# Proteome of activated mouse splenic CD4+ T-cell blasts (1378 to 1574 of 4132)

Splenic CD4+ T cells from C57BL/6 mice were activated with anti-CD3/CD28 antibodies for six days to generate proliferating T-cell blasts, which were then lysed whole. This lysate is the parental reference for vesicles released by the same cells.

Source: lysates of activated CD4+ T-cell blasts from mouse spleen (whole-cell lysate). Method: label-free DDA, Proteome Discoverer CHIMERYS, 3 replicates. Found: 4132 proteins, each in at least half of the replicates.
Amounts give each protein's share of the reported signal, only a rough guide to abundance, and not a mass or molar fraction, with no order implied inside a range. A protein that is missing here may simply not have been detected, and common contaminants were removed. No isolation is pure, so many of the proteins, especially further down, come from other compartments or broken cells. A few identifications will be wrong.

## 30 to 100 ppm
gene	accession	known_location
Aco1	P28271	cytoplasm and cytosol
Acot9	Q9R0X4	mitochondrion
Acp1	Q9D358	cytoplasm
Adprh	P54923	
Ap1g1	P22892	Golgi and cytoplasmic vesicle
Ap2a2	P17427	cell membrane and membrane
Apeh	Q8R146	cytoplasm
Arf4	P61750	Golgi and membrane
Arpc5l	Q9D898	cytoplasm and cytoskeleton
Arrb2	Q91YI4	cytoplasm and nucleus
Atad2	Q8CDM1	nucleus
Atp5me	Q06185	mitochondrion
Atp6v1d	P57746	membrane and cytoplasmic vesicle
Atxn2l	Q7TQH0	membrane and cytoplasm
Aurkb	O70126	nucleus and chromosome
Bag6	Q9Z1R2	cytoplasm and cytosol
Brd4	Q9ESU6	nucleus and chromosome
Camk2d	Q6PHZ2	cell membrane and sarcolemma
Capn7	Q9R1S8	nucleus
Carm1	Q9WVG6	nucleus and cytoplasm
Cast	P51125	
Cblb	Q3TTA7	cytoplasm
Cc2d1b	Q8BRN9	nucleus
Ccar1	Q8CH18	cytoplasm and perinuclear region
Ccdc47	Q9D024	endoplasmic reticulum and rough endoplasmic reticulum membrane
Cdc73	Q8JZM7	nucleus
Cebpz	P53569	nucleus
Clic4	Q9QYB1	cytoplasm and cytoskeleton
Clip1	Q922J3	cytoplasm and cytoskeleton
Cluh	Q5SW19	cytoplasm and cytoplasmic granule
Cmas	Q99KK2	nucleus
Cnot11	Q9CWN7	cytoplasm and nucleus
Cog7	Q3UM29	Golgi
Cops7b	Q8BV13	cytoplasm and nucleus
Csnk1a1	Q8BK63	cytoplasm and cytoskeleton
Csnk2b	P67871	nucleus
Csrp1	P97315	nucleus
Cstb	Q62426	cytoplasm
Ctps2	P70303	
Cul2	Q9D4H8	nucleus
Cyb5b	Q9CQX2	mitochondrion
Cyb5r3	Q9DCN2	endoplasmic reticulum and mitochondrion
Cyld	Q80TQ2	cytoplasm and perinuclear region
Dap3	Q9ER88	mitochondrion
Ddx56	Q9D0R4	nucleus and nucleolus
Dhrs4	Q99LB2	peroxisome
Dip2b	Q3UH60	cell projection and dendrite
Dnajc3	Q91YW3	endoplasmic reticulum
Dnpep	Q9Z2W0	cytoplasm
Eed	Q921E6	nucleus and chromosome
Efhd2	Q9D8Y0	membrane raft
Eif2b5	Q8CHW4	cytoplasm and cytosol
Eif4b	Q8BGD9	
Eif4h	Q9WUK2	cytoplasm and perinuclear region
Exosc7	Q9D0M0	nucleus and nucleolus
Exosc9	Q9JHI7	cytoplasm and nucleus
F2rl1	P55086	cell membrane
Fam162a	Q9D6U8	mitochondrion
Fiz1	Q9WTJ4	cytoplasm and nucleus
Fkbp2	P45878	endoplasmic reticulum
Gabpa	Q00422	nucleus
Gatd3	Q9D172	mitochondrion
Gbf1	Q6DFZ1	Golgi and endoplasmic reticulum
Gbp7	Q91Z40	cytoplasmic vesicle membrane
Gemin5	Q8BX17	nucleus and nucleoplasm
Gm12250	Q0GUM3	membrane and cytoplasmic vesicle membrane
Gnb1	P62874	
Gnb4	P29387	
Gpx4	O70325	mitochondrion and cytoplasm
Gsto1	O09131	cytoplasm and cytosol
Heatr3	Q8BQM4	
Herc4	Q6PAV2	cytoplasm and cytosol
Hmbs	P22907	cytoplasm and cytosol
Huwe1	Q7TMY8	cytoplasm and nucleus
Ilk	O55222	cell junction and focal adhesion
Impdh1	P50096	cytoplasm and nucleus
Isoc1	Q91V64	
Kit	P05532	cell membrane and cytoplasm
Klhdc4	Q921I2	
Kpna1	Q60960	cytoplasm and nucleus
Kpna6	O35345	cytoplasm
Larp4	Q8BWW4	cytoplasm and stress granule
Las1l	A2BE28	nucleus and nucleolus
Letm1	Q9Z2I0	mitochondrion
Lgals3bp	Q07797	secreted and extracellular space
Lmnb2	P21619	nucleus
Lsm3	P62311	nucleus
Luc7l3	Q5SUF2	nucleus
Magt1	Q9CQY5	cell membrane and endoplasmic reticulum
Map1s	Q8C052	nucleus and cytoplasm
Mat2b	Q99LB6	
Mcts1	Q9DB27	cytoplasm
Metap2	O08663	cytoplasm
Mkrn2	Q9ERV1	cytoplasm and nucleus
Mrm1	Q99J25	mitochondrion
Mta1	Q8K4B0	nucleus and cytoplasm
Mtx1	P47802	mitochondrion
Mydgf	Q9CPT4	secreted and endoplasmic reticulum
Myo9b	Q9QY06	cytoplasm and cell cortex
Ndufa8	Q9DCJ5	mitochondrion
Nfkb2	Q9WTK5	nucleus and cytoplasm
Nifk	Q91VE6	nucleus and nucleolus
Nip7	Q9CXK8	nucleus and nucleolus
Nob1	Q8BW10	nucleus
Noc4l	Q8BHY2	nucleus and nucleolus
Nsa2	Q9CR47	nucleus and nucleolus
Nsdhl	Q9R1J0	endoplasmic reticulum and lipid droplet
Nucb1	Q02819	Golgi and cytoplasm
Nudt16l1	Q8VHN8	nucleus
Nup37	Q9CWU9	chromosome and centromere
Nup54	Q8BTS4	nucleus and nuclear pore complex
Nutf2	P61971	cytoplasm and cytosol
Oga	Q9EQQ9	cytoplasm and nucleus
P4ha1	Q60715	endoplasmic reticulum
Pabpn1	Q8CCS6	cytoplasm and nucleus
Parp14	Q2EMV9	nucleus and cytoplasm
Pbrm1	Q8BSQ9	nucleus
Pdcd6	P12815	endoplasmic reticulum and cytoplasmic vesicle
Pgrmc2	Q80UU9	membrane and nucleus
Pi4k2b	Q8CBQ5	cytoplasm and cytosol
Piezo1	E2JF22	endoplasmic reticulum and cell membrane
Plcb3	P51432	cytoplasm and membrane
Plcg1	Q62077	cell projection and lamellipodium
Pml	Q60953	nucleus and nucleoplasm
Pmm2	Q9Z2M7	cytoplasm
Polr1b	P70700	nucleus and nucleolus
Polr2c	P97760	nucleus
Polr2h	Q923G2	nucleus and nucleolus
Ppp1cb	P62141	cytoplasm and nucleus
Ppp1r18	Q8BQ30	cytoplasm and cytoskeleton
Ppp2r1b	Q7TNP2	
Prim2	P33610	
Prkaca	P05132	cytoplasm and cell membrane
Prkcq	Q02111	cytoplasm and cell membrane
Psmb9	O35522	cytoplasm and nucleus
Ptgir	P43252	cell membrane
Ptpn2	Q06180	endoplasmic reticulum and nucleus
Pura	P42669	nucleus
Pus1	Q9WU56	nucleus and cytoplasm
Rabep2	Q91WG2	cytoplasm and early endosome
Rad50	P70388	nucleus and chromosome
Rbm12	Q8R4X3	nucleus
Rbm17	Q8JZX4	nucleus
Rel	P15307	nucleus
Rnaseh2b	Q80ZV0	nucleus
Rpia	P47968	
Rpl22l1	Q9D7S7	
Rps21	Q9CQR2	cytoplasm and cytosol
Rps28	P62858	cytoplasm and cytosol
Rrp9	Q91WM3	nucleus and nucleolus
Rsu1	Q01730	
Sacm1l	Q9EP69	endoplasmic reticulum and Golgi
Sec23ip	Q6NZC7	cytoplasmic vesicle and copii-coated vesicle membrane
Sephs1	Q8BH69	cell membrane and nucleus
Sipa1l1	Q8C0T5	cytoplasm and cytoskeleton
Skp1	Q9WTX5	
Slc16a1	P53986	cell membrane and basolateral cell membrane
Slc7a5	Q9Z127	apical cell membrane and cell membrane
Sms	P97355	
Spcs3	Q6ZWQ7	endoplasmic reticulum
Sra1	Q80VJ2	nucleus and cytoplasm
Srpra	Q9DBG7	endoplasmic reticulum
Stat4	P42228	cytoplasm and nucleus
Stk24	Q99KH8	cytoplasm and nucleus
Stk39	Q9Z1W9	cytoplasm and nucleus
Stt3b	Q3TDQ1	endoplasmic reticulum
Supt6h	Q62383	nucleus
Surf4	Q64310	endoplasmic reticulum and Golgi
Tbcb	Q9D1E6	cytoplasm and cytoskeleton
Thumpd3	P97770	cytoplasm
Tial1	P70318	nucleus and cytoplasm
Timm50	Q9D880	mitochondrion
Tm9sf2	P58021	endosome membrane and Golgi
Tmed2	Q9R0Q3	cytoplasmic vesicle membrane and cytoplasmic vesicle
Tmx3	Q8BXZ1	endoplasmic reticulum
Tnfaip8	Q921Z5	cytoplasm
Tnfrsf9	P20334	cell membrane
Tnik	P83510	nucleus and cytoplasm
Trip13	Q3UA06	
Trmt112	Q9DCG9	nucleus and nucleoplasm
Tsnax	Q9QZE7	cytoplasm and perinuclear region
Tsr1	Q5SWD9	nucleus and nucleolus
Txndc17	Q9CQM5	cytoplasm
Ubap2l	Q80X50	nucleus and chromosome
Ube3a	O08759	cytoplasm and nucleus
Uso1	Q9Z1Z0	cytoplasm and cytosol
Usp15	Q8R5H1	cytoplasm and nucleus
Usp25	P57080	cytoplasm and nucleus
Usp9x	P70398	cytoplasm and cytosol
Utp18	Q5SSI6	nucleus and nucleolus
Vapb	Q9QY76	endoplasmic reticulum
Vps16	Q920Q4	late endosome membrane and lysosome
Vps26b	Q8C0E2	cytoplasm and membrane
Vwa5a	Q99KC8	
Wdr46	Q9Z0H1	nucleus and nucleolus
Xab2	Q9DCD2	nucleus
Znf207	Q9JMD0	nucleus and chromosome